Title: Transmembrane protein 132A (TMEM132A), Homo sapiens [Q24JP5]

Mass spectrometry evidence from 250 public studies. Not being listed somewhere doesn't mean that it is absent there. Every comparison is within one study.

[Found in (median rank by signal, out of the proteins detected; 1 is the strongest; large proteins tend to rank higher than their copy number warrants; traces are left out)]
cerebrospinal fluid	rank 290 of 750 (27 studies, middle half 220 to 410)
vitreous humor	rank 280 of 640 (1 study)
aqueous humor	rank 580 of 1500 (2 studies, 440 to 710)
COR-L24 cells	rank 1600 of 8500 (1 study)
midbrain organoids	rank 860 of 2500 (1 study)
mammary xenograft tumor (Homo sapiens with Mus musculus)	rank 1600 of 8100 (1 study)
saliva	rank 540 of 820 (1 study)
amniotic fluid	rank 850 of 1700 (2 studies, 720 to 980)
2-cell embryo	rank 1700 of 6100 (1 study)
germinal vesicle oocytes	rank 1700 of 6000 (1 study)
urine	rank 1000 of 2000 (1 study)
induced neurons	rank 2000 of 6700 (4 studies, 1700 to 2500)
VM-Cub-1 cells	rank 1200 of 2400 (1 study)
bronchial epithelial cells (Homo sapiens with Severe acute respiratory syndrome-related coronavirus)	rank 1900 of 5400 (1 study)
bronchial epithelial cells (Homo sapiens with Severe acute respiratory syndrome coronavirus 2)	rank 1900 of 5400 (1 study)
DKFZ-BT66 cells	rank 2100 of 5700 (1 study)
lung tumor	rank 2000 of 5000 (2 studies, 220 to 3800)
sputum	rank 1300 of 2000 (1 study)
blastocyst	rank 2300 of 5800 (1 study)
iPSC-derived neurons	rank 2500 of 6900 (5 studies, 1600 to 3600)
NCI-H660 cells	rank 3100 of 9500 (1 study)
neural stem cells	rank 3000 of 8400 (2 studies, 1800 to 4100)
tear fluid	rank 1600 of 2400 (3 studies, 1000 to 2000)
colon organoids	rank 2900 of 7500 (1 study)
brain microvascular endothelial cells	rank 2200 of 4500 (2 studies, 1600 to 2900)
bronchial epithelial cells	rank 2500 of 5500 (1 study)
prefrontal cortex	rank 3200 of 8500 (1 study)
medulloblastoma	rank 3100 of 7700 (2 studies, 920 to 5300)
H226 cells	rank 2000 of 3100 (1 study)
brain	rank 2900 of 6300 (1 study)
brain organoids (Homo sapiens with Oropouche virus)	rank 2700 of 5200 (1 study)
iPSC-derived neural cells	rank 3400 of 8300 (1 study)
hippocampal graft (Homo sapiens with Mus musculus)	rank 3200 of 7600 (1 study)
IMR-32 cells	rank 2100 of 3200 (1 study)
SU.86.86 cells	rank 3400 of 7900 (1 study)
N/TERT-1 keratinocytes	rank 3200 of 6900 (1 study)
22Rv1 cells	rank 3300 of 7300 (1 study)
SCaBER cells	rank 2800 of 5400 (1 study)
TT cells	rank 3500 of 8100 (1 study)
A549 cells (Homo sapiens with Simian adenovirus Y25 with Severe acute respiratory syndrome coronavirus 2)	rank 3200 of 6400 (1 study)
cerebral cortex	rank 3000 of 5600 (3 studies, 2100 to 3400)
SH-SY5Y cells	rank 3800 of 9000 (2 studies, 3100 to 4400)
transplanted colon organoids	rank 3300 of 6700 (1 study)
pluripotent stem cell-derived neurons	rank 2600 of 4100 (1 study)
substantia nigra	rank 2900 of 5200 (1 study)
hippocampus	rank 2900 of 5300 (1 study)
CA1 region of hippocampus	rank 2900 of 5300 (1 study)
iPSC-derived astrocytes	rank 3400 of 6800 (4 studies, 1800 to 4000)
white matter	rank 3400 of 6900 (1 study)
NT2-D1 cells	rank 2900 of 5000 (1 study)
LM2 cells	rank 3600 of 7400 (1 study)
cerebral organoids	rank 3500 of 6800 (5 studies, 2500 to 3600)
HCT116 cells	rank 3600 of 6800 (4 studies, 1900 to 7400)
RD cells	rank 3800 of 7700 (2 studies, 2700 to 5000)
temporal cortex	rank 3000 of 4800 (2 studies, 2600 to 3400)
iPSC-derived astrocytes (Homo sapiens with JC polyomavirus)	rank 3800 of 7600 (1 study)
H4 cells	rank 3100 of 5100 (1 study)
choroid plexus organoids	rank 3500 of 6300 (1 study)
iPSC-derived cortical neurons	rank 3300 of 5500 (2 studies, 2500 to 4200)
DKFZ-BT40 cells	rank 3400 of 5600 (1 study)
SK-N-BE(2) cells	rank 3700 of 6600 (2 studies, 3600 to 3800)
embryoid bodies	rank 4400 of 9000 (1 study)
mesenchymal stem cells	rank 3800 of 6800 (1 study)
astrocytes (Homo sapiens with Human immunodeficiency virus 1 with Severe acute respiratory syndrome coronavirus 2)	rank 3400 of 5600 (1 study)
iPSC-derived retinal pigment epithelium	rank 4100 of 7600 (1 study)
breast tumor	rank 3800 of 6700 (1 study)
A673 cells	rank 3700 of 6300 (1 study)
astrocytes	rank 3200 of 4800 (2 studies, 2800 to 3700)
frontal cortex	rank 3500 of 5500 (2 studies, 2300 to 4700)
LNCaP cells	rank 4500 of 8800 (1 study)
astrocytes (Homo sapiens with Severe acute respiratory syndrome coronavirus 2)	rank 3600 of 5600 (1 study)
organotypic epidermis	rank 4000 of 6700 (1 study)
retinal pigment epithelium	rank 4100 of 7100 (1 study)
entorhinal cortex	rank 3400 of 4800 (1 study)
BT-474 cells	rank 4400 of 8000 (2 studies, 3800 to 4900)
LPS141 cells	rank 4000 of 6600 (1 study)
induced pluripotent stem cells	rank 4400 of 8000 (4 studies, 4200 to 5700)
glioblastoma	rank 4500 of 8300 (2 studies, 3700 to 5300)
proximal tubular epithelial cells	rank 4000 of 6400 (1 study)
OE33 cells	rank 3700 of 5500 (1 study)
Huh7 cells	rank 4600 of 8600 (4 studies, 3100 to 5800)
SNU-423 cells	rank 4100 of 6600 (1 study)
embryonic stem cells	rank 4500 of 8000 (2 studies, 4400 to 4600)
iPSC-derived midbrain dopaminergic neurons	rank 4200 of 6800 (2 studies)
iPSC-derived dopaminergic neurons	rank 4800 of 8800 (1 study)
MDA-MB-231 cells	rank 4100 of 6200 (3 studies, 3300 to 4400)
tumor	rank 4200 of 6200 (1 study)
BT-549 cells	rank 4700 of 7500 (1 study)
Hep3B2.1-7 cells	rank 4500 of 6600 (1 study)
iPSC-derived macrophages	rank 5300 of 9100 (1 study)
blood outgrowth endothelial cells	rank 5100 of 8300 (1 study)
U2OS cells	rank 5400 of 9300 (2 studies, 4900 to 5900)
A549 cells	rank 4800 of 7300 (3 studies, 3100 to 6500)
ARPE-19 cells	rank 5100 of 8300 (1 study)
HT-1080 cells	rank 5400 of 8900 (1 study)
lentoid bodies	rank 5400 of 8700 (1 study)
lung endothelial cells	rank 5400 of 8500 (1 study)
MCF-7 cells	rank 5200 of 7800 (5 studies, 2000 to 5400)
cardiac endothelial cells	rank 5400 of 8400 (1 study)
medulloblastoma tumor	rank 5400 of 8300 (1 study)
placenta barrier model	rank 5000 of 7200 (1 study)
liver endothelial cells	rank 5500 of 8400 (1 study)
kidney endothelial cells	rank 5500 of 8500 (1 study)
iPSC-derived cardiomyocytes	rank 6400 of 11000 (1 study)
foreskin fibroblasts	rank 5800 of 9000 (1 study)
D283 Med cells	rank 6000 of 9600 (1 study)
MCF10A cells	rank 5600 of 8400 (2 studies, 4900 to 6400)
PANC-1 cells	rank 5800 of 8600 (1 study)
HEK293 cells	rank 5800 of 8500 (2 studies, 5500 to 6200)
aortic endothelial cells	rank 5900 of 8600 (1 study)
head and neck squamous cell carcinoma tumor	rank 6200 of 9200 (1 study)
kidney tubular epithelial cells	rank 6400 of 9200 (1 study)
MDA-MB-468 cells	rank 7000 of 11000 (1 study)

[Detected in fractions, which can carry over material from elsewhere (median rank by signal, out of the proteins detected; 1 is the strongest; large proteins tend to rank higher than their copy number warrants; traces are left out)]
PANC-1 cells, cell surface	rank 83 of 1400 (1 study)
fibroblasts, culture medium	rank 110 of 1300 (1 study)
HaCaT cells, cell surface	rank 140 of 1100 (1 study)
MDA-MB-468 cells, culture medium	rank 220 of 2400 (1 study)
colorectal cancer organoids, culture medium	rank 270 of 3700 (1 study)
cerebrospinal fluid, bead-enriched fraction	rank 180 of 880 (1 study)
MIA PaCa-2 cells, culture medium	rank 230 of 1100 (1 study)
cerebrospinal fluid, extracellular vesicles	rank 260 of 1300 (1 study)
N/TERT keratinocytes, cell surface	rank 410 of 2800 (1 study)
HFFF-TERT fibroblasts, cell surface	rank 330 of 1900 (2 studies, 220 to 440)
cerebrospinal fluid, depleted of abundant proteins	rank 310 of 1400 (2 studies, 130 to 480)
MIA PaCa-2 cells, cell surface	rank 310 of 1300 (1 study)
iPSC-derived cardiomyocytes, culture medium	rank 370 of 1500 (1 study)
RS4;11 cells, cell surface	rank 490 of 2600 (1 study)
HCT116 cells, culture medium	rank 490 of 2400 (2 studies, 370 to 610)
MDA-MB-231 cells, culture medium	rank 520 of 2700 (1 study)
PANC-1 cells, culture medium	rank 470 of 2000 (2 studies, 130 to 810)
keratinocytes, culture medium	rank 400 of 1400 (2 studies, 340 to 460)
pancreatic stellate cells, cell surface	rank 470 of 1800 (1 study)
pancreatic cancer cell lines, cell surface	rank 700 of 3600 (1 study)
glioblastoma cells, culture medium	rank 600 of 2300 (1 study)
ARPE-19 cells, early endosomes	rank 670 of 2600 (1 study)
iPSC-derived astrocytes, extracellular vesicles	rank 840 of 3600 (1 study)
LS1034 cells, culture medium	rank 1100 of 5700 (1 study)
L363 cells, cell surface	rank 770 of 3000 (1 study)
HNSCC cell lines, culture medium	rank 780 of 3000 (1 study)
nasal epithelial cells, mucus	rank 920 of 4000 (1 study)
T128 cells, cell surface	rank 800 of 2800 (1 study)
vascular smooth muscle cells, extracellular vesicles	rank 1000 of 3900 (1 study)
bronchial epithelial cells, mucus	rank 1100 of 4000 (1 study)
iPSC-derived astrocytes, extracellular vesicles (Homo sapiens with JC polyomavirus)	rank 1100 of 3600 (1 study)
neuroblastoma xenograft, plasma membrane	rank 1300 of 4500 (1 study)
SW480 cells, culture medium	rank 1400 of 5100 (1 study)
A549 cells, early endosomes (Homo sapiens with Influenza A virus)	rank 1800 of 7400 (1 study)
angular gyrus, sarkosyl-insoluble fraction	rank 2100 of 7500 (1 study)

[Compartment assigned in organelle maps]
plasma membrane (UniProt gives Golgi and endoplasmic reticulum)	HEK293 cells, iNeurons

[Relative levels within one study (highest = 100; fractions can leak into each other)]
prostate cancer cell lines 100, upper aerodigestive tract cancer cell lines 95, esophagus cancer cell lines 89, soft tissue cancer cell lines 78, down to haematopoietic and lymphoid cancer cell lines 19
SUM149PT cells 100, T47D cells 58, HCC38 cells 43, MCF7 cells 41, down to BT-20 cells 32
HCC1599 cells 100, BT-549 cells 75, HCC2157 cells 70, MDA-MB-453 cells 64, down to HCC1937 cells 57
embryoid bodies 100, embryonic stem cells 96, foreskin fibroblasts 55
COR-L24 cells 100, SU.86.86 cells 29, TT cells 29, KYSE-270 cells 5
CAL-33 cells 100, Jurkat cells 30, SK-N-AS cells 29, HEK293T cells 24
SNU-182 cells 100, Huh7 cells 14, PH5CH hepatocytes 8, HuH-6 cells 7, down to PLC/PRF/5 cells 1
SNU-182 cells 100, Huh7 cells 14, PH5CH cells 8, Huh-6 cells 7, down to PLC/PRF/5 cells 1
NCI-H1437 cells culture medium 100, NCI-H1975 cells culture medium 51, NCI-H23 cells culture medium 13
fractions of neural stem cells: nucleus 100, whole 59, cytosol 50

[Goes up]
human 22Rv1 prostate cancer cells; long-term zinc treatment vs untreated: 12x (n=3)
human A549 lung epithelial cells carrying an ISG15-promoter Renilla reporter (AIR cells); wild-type IFN-beta 10x vs mock: 1.7x (n=3)
human A549 lung epithelial cells carrying an ISG15-promoter Renilla reporter (AIR cells); IFN-beta deltaS13 10x vs mock: 2.3x (n=3)
human A549-hACE2 cells; SARS-CoV-2 infection vs mock infection, both with DMSO: 1.5x (n=2)
human A673 Ewing sarcoma cells with doxycycline-inducible EWSR1-FLI1 shRNA; doxycycline-induced EWSR1-FLI1 knockdown vs untreated: 1.6x (n=3)
adrenal gland tissue from children; adrenocortical tumour vs normal adrenal tissue: 1.6x (n=32)
primary normal human bronchial epithelial cells (NHBE) grown in culture; SARS-CoV infection vs mock, both vehicle-treated: 1.8x (n=6)
primary normal human bronchial epithelial cells (NHBE) grown in culture; SARS-CoV-2 infection vs mock, both vehicle-treated: 1.6x (n=6)
human Calu-3 lung adenocarcinoma cells; ancestral SARS-CoV-2 (7 days) vs UV-inactivated ancestral virus: 1.3x (n=3)
human Calu-3 lung adenocarcinoma cells; alpha variant SARS-CoV-2 (7 days) vs not infected: 1.5x (n=3)
human cerebral organoids derived from stem cells; day 70 vs day 0 of differentiation: 1.4x (n=4)
primary human coronary artery endothelial cells cultured for 7 days; 1% O2 vs 20% O2 for 7 days: 2.4x (n=5)
10-week cortical organoids differentiated from human induced pluripotent stem cells vs human induced pluripotent stem cells (UCLiOO017-A-1 line); cortical organoids (IDMA medium) vs undifferentiated iPSCs: 26x (n=3)
10-week cortical organoids differentiated from human induced pluripotent stem cells vs human induced pluripotent stem cells (UCLiOO017-A-1 line); cortical organoids (BrainPhys medium) vs undifferentiated iPSCs: 11x (n=3)
human neural stem cells differentiated in culture for 14 days vs human neural stem cells in culture; 14 days of differentiation (PBS) vs undifferentiated: 1.8x (n=3)
conditioned medium of human DiFi colorectal cancer cells; 3D bioreactor vs 2D plate culture, exomeres: 6.4x (n=3)
normal human epidermal keratinocytes cultured from neonatal foreskin; Q-VD-OPh vs DMSO vehicle: 4.9x (n=3)
human EW-22 Ewing sarcoma cells with doxycycline-inducible EWSR1-FLI1 shRNA; doxycycline-induced EWSR1-FLI1 knockdown vs untreated: 1.6x (n=3)
human EW-3 Ewing sarcoma cells with doxycycline-inducible EWSR1-ERG shRNA; doxycycline-induced EWSR1-ERG knockdown vs untreated: 1.5x (n=3)
human HCC827 lung adenocarcinoma cells; gefitinib-resistant HCC827/GR vs parental HCC827: 1.9x (n=3)
human HT-1080 fibrosarcoma cells; RSL3 vs vehicle (DMSO): 1.5x (n=3)
human Huh7 hepatoma cells; 10 mM FAC vs untreated: 2.8x (n=4)
human Huh7 hepatoma cells; 1 mM FAC with copper vs untreated: 1.7x (n=4)
human Huh7 hepatoma cells; 10 mM FAC with copper vs untreated: 2.7x (n=4)
human hiPSC-derived Ngn2-induced neurons vs human hiPSCs; Ngn2-induced neurons (18 days) vs hiPSCs: 3.6x (n=2)
H9 human embryonic stem cells differentiating into induced neurons by NGN2 induction; day 1 vs day 0 of neuronal differentiation: 2.4x (n=2)
H9 human embryonic stem cells differentiating into induced neurons by NGN2 induction; day 2 vs day 0 of neuronal differentiation: 2.5x (n=2)
H9 human embryonic stem cells differentiating into induced neurons by NGN2 induction; day 4 vs day 0 of neuronal differentiation: 1.4x (n=2)
H9 human embryonic stem cells differentiating into induced neurons by NGN2 induction; day 6 vs day 0 of neuronal differentiation: 1.9x (n=2); this study has 3 more such comparisons
human iPSC-derived NGN2-induced glial-free excitatory neurons (igNeurons) differentiated from iPSCs; 9 days of differentiation vs undifferentiated iPSCs: 3.6x (n=3)
human iPSC-derived NGN2-induced glial-free excitatory neurons (igNeurons) differentiated from iPSCs; day 40 neurons vs undifferentiated iPSCs: 4x (n=3)
human iPSC-derived cells carrying doxycycline-inducible NGN2, cultured feeder-free; day 7 of neuronal induction vs undifferentiated iPSCs: 3.7x (n=3)
human iPSC-derived cells carrying doxycycline-inducible NGN2, cultured feeder-free; day 14 of neuronal induction vs undifferentiated iPSCs: 3.7x (n=3)
human induced pluripotent stem cells 201B7 vs human dermal fibroblasts HDF1388 in culture; iPSC 201B7 vs parental dermal fibroblasts: quantified only in iPSC (n=3)
human induced pluripotent stem cells differentiated into keratinocytes in culture; day 17 of differentiation vs day 0: 2.3x (n=5)
human KOLF2.1J iPSCs differentiated into neurons in culture; day 3 of neuronal differentiation vs undifferentiated iPSCs: 2.5x (n=5)
human KOLF2.1J iPSCs differentiated into neurons in culture; day 7 of neuronal differentiation vs undifferentiated iPSCs: 5.1x (n=5)
human KOLF2.1J iPSCs differentiated into neurons in culture; day 10 of neuronal differentiation vs undifferentiated iPSCs: 6.4x (n=5)
human KOLF2.1J iPSCs differentiated into neurons in culture; day 14 of neuronal differentiation vs undifferentiated iPSCs: 7.7x (n=5); this study has 2 more such comparisons
human NGN3-inducible iPSC-derived neurons (NGN3m line) differentiated in culture; day 5 vs day 3 of doxycycline-induced NGN3 differentiation: 7.7x (n=3)
human Ff-I01 iPSCs differentiated into hepatocyte-like cells in 2D culture; day 7 of differentiation vs day 0 iPSCs: 1.9x (n=3)
human Ff-I01 iPSCs differentiated into hepatocyte-like cells in 2D culture; day 9 of differentiation vs day 0 iPSCs: 3.9x (n=3)
human Ff-I01 iPSCs differentiated into hepatocyte-like cells in 2D culture; day 11 of differentiation vs day 0 iPSCs: 4.5x (n=3)
human Ff-I01 iPSCs differentiated into hepatocyte-like cells in 2D culture; day 13 of differentiation vs day 0 iPSCs: 3.2x (n=3)
human K029A melanoma cells; pitavastatin (24 h) vs DMSO, in BRAF-inhibitor resistant cells: 1.7x (n=3)
human K029A melanoma cells; chronic BRAF-inhibitor resistant vs parental, both DMSO-treated: 5.6x (n=3)
chronically BRAF-inhibitor adapted human K029A melanoma cells; pitavastatin (24 h) vs DMSO, in LacZ-expressing cells: 1.7x (n=3)
human LUHMES cells differentiated towards neurons in culture; day 15 of differentiation vs day 0, wild type: 7.3x (n=3)
cultured human lung microvascular endothelial cells; TNF (24 h) vs untreated: 2.6x (n=3)
early-stage non-small cell lung cancer tumours; squamous cell carcinoma vs adenocarcinoma: 1.5x (n=32)
human MCF7 breast cancer cells; tamoxifen-resistant (TAMR) cells with 4-hydroxytamoxifen vs parental cells in normal medium: 1.7x (n=3)
human MDA-MB-231 breast cancer cells; palbociclib (7 days) vs DMSO, in serum-containing medium: 2x (n=2)
human PaTu-8902 pancreatic cancer cells; 5 uM brequinar (24 h) vs DMSO: 1.5x (n=3)
conditioned medium of placenta-derived mesenchymal stromal cells from human donors; IL-1β priming vs unprimed: 2.8x (n=3)
human ReNcell neural stem cells differentiated into neurons; day 3 vs day 0 of neuronal induction, 2D culture: 1.6x (n=2)
human ReNcell neural stem cells differentiated into neurons; day 18 vs day 0 of neuronal induction, 2D culture: 1.7x (n=2)
human TOV-112D ovarian cancer cells treated with transfection reagent; tRNALeu(TAA) transfection vs no tRNA, both with 100 nM camptothecin: 1.6x (n=3)
human naive pluripotent stem cells differentiated in 2D culture toward trophectoderm; 2% DMSO vs N2B27 medium without DMSO: 2x
human U251 glioblastoma cells under continuous temozolomide treatment; temozolomide for 13 days vs untreated: 1.8x (n=5)
human U251 glioblastoma cells under continuous temozolomide treatment; temozolomide for 21 days vs untreated: 1.6x (n=5)

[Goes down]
brain organoids derived from human induced pluripotent stem cells; prototypic OROV BeAn infection vs mock: 2.8x (n=3)
brain organoids derived from human induced pluripotent stem cells; novel reassortant OROV infection vs mock: 2.3x (n=3)
cerebrospinal fluid from human donors; 0.1% blood spike-in vs no blood: 1.8x (n=4)
cerebrospinal fluid from human patients; subarachnoid hemorrhage vs control: 1.5x (n=4)
cultured human cells; covalent PIN1 inhibitor CL41 vs DMSO: 1.7x (n=2)
cultured human cells; covalent PIN1 inhibitor CL71 vs DMSO: 1.3x (n=2)
cultured human cells; covalent PIN1 inhibitor CL74 vs DMSO: 1.3x (n=2)
cultured human cells (FamC set); Torin plus CK2 inhibitor vs Torin alone: 1.4x (n=4)
human DU145 prostate cancer cells; menadione vs untreated: 1.5x (n=4)
patient-derived GNS166 glioma stem cells cultured as adherent neural stem cell cultures; 5 µM FRB56 vs untreated: 1.5x (n=4)
human GSC456 glioblastoma stem cells; YRDC knockdown vs control knockdown, both in high threonine medium: 1.3x (n=4)
human HCT116 cells with auxin-inducible degron-tagged UPF1; auxin-induced UPF1 depletion (18 h) vs DMSO: 1.7x (n=5)
human HCT116 cells with auxin-inducible degron-tagged UPF1; auxin-induced UPF1 depletion (24 h) vs DMSO: 2.3x (n=4)
human HEK293 wild-type cells; hypoxia (1% O2, 1 week) vs normoxia (21% O2): 2.5x (n=3)
human HFFF-TERT fibroblasts, cell-surface glycoprotein enrichment; vaccinia virus infection (18 h) vs mock: 2.1x (n=2)
human HT-1080 cells; NCGC-6782 (1 µM, 24 h) vs DMSO: 3.1x (n=4)
human Huh7 hepatoma cells; MERS-CoV infection (24 h) vs mock: 1.4x (n=3)
NP-40-insoluble fraction of human IMR90 lung fibroblasts; replicative senescent vs proliferative: 1.6x (n=4)
NP-40-insoluble fraction of human IMR90 lung fibroblasts; replicative senescent vs proliferative, both ATP-supplemented: 1.8x (n=4)
NP-40-soluble fraction of human IMR90 lung fibroblasts; replicative senescent vs proliferative: 1.5x (n=4)
NP-40-soluble fraction of human IMR90 lung fibroblasts; replicative senescent vs proliferative, both ATP-supplemented: 1.6x (n=4)
proliferative early-passage human IMR90 lung fibroblasts; DMAG-17 (3 days) vs untreated: 2.3x (n=3)
proliferative early-passage human IMR90 lung fibroblasts; serum starvation (0.01% FBS, 1 day) vs complete medium: 2.4x (n=3)
proliferative early-passage human IMR90 lung fibroblasts; hydrogen peroxide (2 h, lysed 24 h later) vs untreated: 2.1x (n=3)
human IMR90 lung fibroblasts; replicative senescence vs proliferative cells: 1.5x (n=4)
induced hepatocytes differentiated from human iPSCs in culture vs human induced pluripotent stem cells; induced hepatocytes vs iPSCs, both control: 1.6x (n=5)
day-12 induced neurons derived from human H9 embryonic stem cells; ATG12 knockout vs wild type: 1.3x (n=4)
small extracellular vesicles from the supernatant of human iPSC-derived astrocytes; JC polyomavirus infection (day 21) vs mock infection: 2x (n=4)
small extracellular vesicles from the supernatant of human iPSC-derived astrocytes; JC polyomavirus infection (day 28) vs mock infection: 3.7x (n=4)
small extracellular vesicles from the supernatant of human iPSC-derived astrocytes; TNFα and IL-1β stimulation (14 days) vs unstimulated: 2.1x (n=5)
human K029A melanoma cells; pitavastatin plus GGPP vs pitavastatin alone, in BRAF-inhibitor resistant cells: 1.9x (n=3)
human LNCaP cells; compound T (48 h) vs DMSO: 1.7x (n=3)
FACS-sorted green-labelled human M1B26 cells (transformed MCF10A derivative) vs FACS-sorted red-labelled human MCF10A breast epithelial cells; transformed M1B26 cells vs MCF10A cells: 1.6x (n=5)
human MCF7 breast cancer cells; STARD7 shRNA knockdown vs control shRNA: 1.9x (n=3)
human NCI-H1944 lung adenocarcinoma cells; IFN-γ (48 h) vs no IFN-γ, both with PTP4A1 siRNA: 1.4x (n=3)
human NCI-H660 cells; compound T (48 h) vs DMSO: 1.6x (n=3)
human induced pluripotent stem cell-derived retinal pigment epithelium monolayers; 12 h after enzymatic dissociation vs undissociated monolayer: 1.7x (n=3)
human induced pluripotent stem cell-derived retinal pigment epithelium monolayers; 48 h after enzymatic dissociation vs undissociated monolayer: 1.5x (n=3)
human SK-N-BE2 neuroblastoma cells; VZV infection (48 h) vs uninfected: 1.6x (n=12)
human SUM159 breast cancer cells; MZ1-resistant vs parental: 1.7x (n=4)
secreted proteins in culture medium of human WI-26 fibroblasts; GRASP55 knockout vs wild type: 1.6x (n=4)

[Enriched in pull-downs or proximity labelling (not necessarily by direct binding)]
streptavidin pull-downs of biotinylated proteins from CD9-knockout human A549 lung epithelial cells; CD9-TurboID vs cytosolic TurboID, 30 min biotin: quantified only in CD9 uninfected 30 min (n=3)
streptavidin pull-downs of biotinylated proteins from CD9-knockout human A549 lung epithelial cells; CD9-TurboID vs cytosolic TurboID, 60 min biotin: quantified only in CD9 uninfected 60 min (n=3)
streptavidin pull-downs of biotinylated proteins from CD9-knockout human A549 lung epithelial cells; CD9-TurboID vs cytosolic TurboID, 240 min biotin: quantified only in CD9 uninfected 240 min (n=3)
avidin pull-downs from cultured human epithelial cells surface-labelled on ice; furan-biotin BF with NBS oxidation vs DMSO only: quantified only in BF + NBS (n=3)
culture medium of human 293T cells; biotinylated glycoproteins vs non-biotinylated background, parental cells: quantified only in PAR secretome (n=4)
culture medium of human 293T cells; biotinylated glycoproteins vs non-biotinylated background, TECPR2 mutant cells: quantified only in MUT secretome (n=4)
cell surface of human 293T cells; biotinylated glycoproteins vs non-biotinylated background, parental cells: 36x (n=4)
cell surface of human 293T cells; biotinylated glycoproteins vs non-biotinylated background, TECPR2 mutant cells: 130x (n=4)
streptavidin pull-downs of APEX2-biotinylated proteins from human HEK293T cells; late endosome/lysosome APEX2 (LAMTOR1) vs cytosolic APEX2 (NES): 6.8x (n=3)
streptavidin pull-downs of newly synthesized extracellular matrix proteins from human NCI-H358 lung carcinoma cell tumoroids; Ac4GalNAz-labelled pull-down vs vehicle (DMSO) pull-down: quantified only in tumoroid Ac4GalNAz (n=4)
streptavidin pull-downs from patient-derived glioblastoma culture U3047MG; endocytosed biotinylated capture vs control capture, hypoxia: 7x (n=3)
streptavidin pull-downs from patient-derived glioblastoma culture U3017MG; surface-biotinylated capture vs control capture, hypoxia: 5.9x (n=3)
StcE E447D mucin pull-downs from human SK-BR-3 breast cancer cell lysate vs human SK-BR-3 breast cancer cell lysate; StcE E447D pull-down vs unenriched lysate: 29x (n=3)
streptavidin pull-downs from human U87MG glioma cells; surface-biotinylated capture vs control capture, normoxia: quantified only in Surface normoxia (n=3)
streptavidin pull-downs from human U87MG glioma cells; surface-biotinylated capture vs control capture, hypoxia: quantified only in Surface hypoxia (n=3)
streptavidin pull-downs from human U87MG glioma cells; endocytosed biotinylated capture vs control capture, normoxia: quantified only in Endocytosed normoxia (n=3)

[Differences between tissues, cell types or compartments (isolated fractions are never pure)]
Homo sapiens A549 cells; late vs early endosomes, infected without amphotericin B: 2x lower (n=3)
cortical brain tissue of healthy adult humans; isolated cerebral vessels vs bulk cortical tissue: 5.8x lower (n=4)
conditioned medium of human DiFi colorectal cancer cells; exomeres vs extracellular vesicle pellet, 3D culture: 13x higher (n=3)
conditioned medium of human DiFi colorectal cancer cells; supermeres vs extracellular vesicle pellet, 3D culture: 6.9x higher (n=3)
Homo sapiens; foreskin fibroblasts vs H9 embryonic stem cells: 1.8x lower (n=3)
Homo sapiens iPSC-derived cortical neurons; neurites vs somata, wild-type ZNF804A: 2.2x higher (n=5)
human neural stem cells; nucleus vs whole cell input: 1.6x higher (n=4)
human neural stem cells; nucleus vs cytosol: 2x higher (n=4)

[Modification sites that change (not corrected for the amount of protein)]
S529 phosphorylation (Q24JP5): human 5637 bladder cancer cells; hypoxia and glucose deprivation vs normoxia and glucose-replete: 10x lower (n=3)
S529 phosphorylation (Q24JP5): human RPE1 epithelial cells; DYRK1B-SFB overexpression (doxycycline, 36 h) vs DYRK1B control line: 1.7x lower (n=2)
S529 phosphorylation (Q24JP5): differentiated human SGBS adipocytes at day 12 vs human SGBS preadipocytes; differentiated adipocytes (solvent) vs preadipocytes: quantified only in preadipocytes (n=4)
S529 phosphorylation (Q24JP5): human T24 bladder cancer cells; hypoxia and glucose deprivation vs normoxia and glucose-replete: 2.6x lower (n=3)
S529 phosphorylation (Q24JP5): human U251 glioblastoma cells; 10 µM L41 (72 h) vs untreated: 3.5x lower (n=4)
S529 phosphorylation (Q24JP5): human U251 glioblastoma cells; 10 µM ALGERNON (72 h) vs untreated: 2x lower (n=4)
S913 phosphorylation (Q24JP5): human PANC-1 pancreatic carcinoma cells; vvDD-IL2 vaccinia virus infection vs mock: 1.7x lower (n=4)
S913 phosphorylation (Q24JP5): human pluripotent stem cells differentiating into cerebral organoids; 8 days vs 0 min of differentiation: 1.5x higher (n=4)